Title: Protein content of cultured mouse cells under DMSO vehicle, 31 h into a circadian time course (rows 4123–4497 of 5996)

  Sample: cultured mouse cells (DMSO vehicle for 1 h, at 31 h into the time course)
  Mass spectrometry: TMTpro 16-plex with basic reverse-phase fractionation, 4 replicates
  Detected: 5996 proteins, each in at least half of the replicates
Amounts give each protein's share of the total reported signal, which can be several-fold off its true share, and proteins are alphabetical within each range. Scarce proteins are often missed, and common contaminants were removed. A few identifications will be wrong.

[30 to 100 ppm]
  Agfg2
  Agpat5
  Arhgef2
  Arid1a
  Atp6v1f
  Atpaf2
  Bloc1s5
  Bysl
  Cabin1
  Cbl
  Ccdc9b
  Cd302
  Chd2
  Chkb
  Chm
  Chmp1b1
  Cmc2
  Cnp
  Crip1
  Ddx20
  Dennd10
  Dhx8
  Dph5
  Dr1
  Dynll1
  Elmod2
  Elp3
  Emg1
  Erbb2
  Fabp4
  Fam114a2
  Fbxw17
  Foxk1
  Fto
  Fut8
  Gabpb1
  Gmfb
  Gyg1
  Haus7
  Hmgn5
  Ift43
  Igf2bp1
  Ildr2
  Ints4
  Irgm2
  Kdsr
  Lig3
  Man2c1
  Mcat
  Meis1
  Mllt1
  Mrpl9
  Mt2
  Mul1
  Mvd
  Myadm
  Ncapd2
  Ndc1
  Nexn
  Nol3
  Numbl
  Pdcd2
  Pdk3
  Phf2
  Pisd
  Ppp3cb
  Prag1
  Prim2
  Psph
  Ptcd2
  Q9CYI0 Protein Njmu-R1
  Rab20
  Rasal2
  Rbbp9
  Rfc2
  Ric1
  Ring1
  Rnf139
  Rngtt
  Rpap1
  Sephs2
  Sf3b6
  Sh3bp1
  Slc12a9
  Slirp
  Srp19
  Sugp1
  Tead1
  Timm21
  Tmem11
  Tmem143
  Traf3ip1
  Trappc4
  Trmt2a
  Utp11
  Vat1l
  Wdr12
  Wdr70
  Ythdf2
  Zfand6

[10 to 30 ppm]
  Aars2
  Abcb8
  Abhd6
  Abt1
  Acat3
  Adarb1
  Adcy6
  Aff4
  Afg1l
  Afg2a
  AK157302
  Akt2
  Ampd3
  Aox1
  Ap4e1
  Arfip2
  Arid2
  Asah2
  Asap2
  Atf2
  Atl1
  Atp5mk
  Atp6ap2
  B9d1
  Bacc1
  Banf1
  Bccip
  Bcs1l
  Cacna2d1
  Card19
  Caskin2
  Cbx4
  Ccdc102a
  Ccdc88c
  Ccnh
  Ccny
  Ccpg1
  Cdc42ep3
  Cdk16
  Cers4
  Chmp3
  Chpt1
  Ciao2b
  Cic
  Ckmt1
  Cnot8
  Cog6
  Cog8
  Commd2
  Cop1
  Cpsf4
  Ctnnal1
  Ctu2
  Dcaf1
  Dcun1d1
  Dennd2a
  Dgka
  Dmd
  Dnaaf10
  Dnajc9
  Dnase2
  Dph7
  Dpy19l3
  Dstyk
  Enoph1
  Ercc4
  Exosc6
  Fam177a1
  Fam3c
  Fbxo22
  Fbxo4
  Fdft1
  Flrt2
  Gabarapl2
  Galm
  Gbp9
  Gnai1
  Golga7
  Gpalpp1
  Grsf1
  H2ac15
  Hdac1
  Hdhd3
  Hmgn2
  Ibtk
  Idua
  Il17ra
  Ing4
  Ino80
  Insr
  Ints6
  Iqgap2
  Irf9
  Itfg1
  Itgb1bp1
  Itprip
  Iws1
  Jam3
  Jmjd6
  Khdc4
  Khk
  Kiaa0513
  Kiaa2013
  Kptn
  Lama4
  Lancl2
  Leng8
  Leprot
  Lgalsl
  Lias
  Lrrc40
  Lrrc8d
  Map3k4
  Matn2
  Mboat7
  Mcts1
  Med14
  Med23
  Med25
  Med27
  Mettl1
  Mettl26
  Mettl27
  Mfsd5
  Mindy1
  Mmaa
  Morc3
  Mrpl15
  Mrpl44
  Mrpl49
  Mrpl53
  Msh2
  Mtfr1l
  Mtnd4
  Mydgf
  Naa20
  Nbea
  Nbn
  Ndufaf3
  Ndufs5
  Nfia
  Nhs
  Nipsnap2
  Nit1
  Nnmt
  Noc2l
  Noc4l
  Nop16
  Nosip
  Npnt
  Nras
  Nudt16
  Nudt2
  Oasl2
  Ociad2
  Olfml2b
  Orai2
  Osbpl1a
  Otulin
  Oxnad1
  Pafah2
  Pcdhgc3
  Pdcl
  Pgs1
  Phaf1
  Pign
  Pla2g6
  Plpp1
  Pold3
  Polr1b
  Ppp1r8
  Ppp4r3a
  Ptprf
  Ptprj
  Q5XFZ0 UPF0711 protein C18orf21 homolog
  Q8VE95 UPF0598 protein C8orf82 homolog
  Qki
  Rab22a
  Rab43
  Rabgap1l
  Rad9a
  Rap2b
  Rasa2
  Rbl2
  Rbm19
  Rbms3
  Relch
  Retsat
  Rfc5
  Rfk
  Rlig1
  Rnf113a2
  Rnf181
  Rnf185
  Rpl38
  Rpp25l
  Rps26
  Rsrc2
  RtcA
  Sbf2
  Scel
  Scrn2
  Sdhc
  Sec24a
  Selenom
  Senp8
  Sh3bp5l
  Shc1
  Shpk
  Shroom3
  Slc25a17
  Slc25a46
  Slu7
  Slx9
  Smcr8
  Smg6
  Smg7
  Smim20
  Sort1
  Sp100
  Spryd7
  St3gal5
  Stat5a
  Stk25
  Sumf1
  Svep1
  Syde2
  Tbck
  Tbk1
  Tefm
  Tfip11
  Thnsl2
  Tigar
  Tle5
  Tm7sf3
  Tmed1
  Tmem104
  Tmem161a
  Tmem30a
  Tmem41b
  Tmem65
  Tpst2
  Trim32
  Ttc4
  Ttf1
  Tubb2a
  Tubb6
  Tut1
  Twsg1
  Ubtd1
  Uqcc4
  Uqcrh
  Usp16
  Usp28
  Uxs1
  Vamp4
  Vps37a
  Vps52
  Vrk1
  Wbp4
  Wdr7
  Wdr74
  Wipf2
  Wipi1
  Wtap
  Yars2
  Yipf5
  Zbtb33
  Zdhhc20
  Zfand5
  Zfpm1
  Zmym3
  Zmynd11
  Zng1
  Zswim8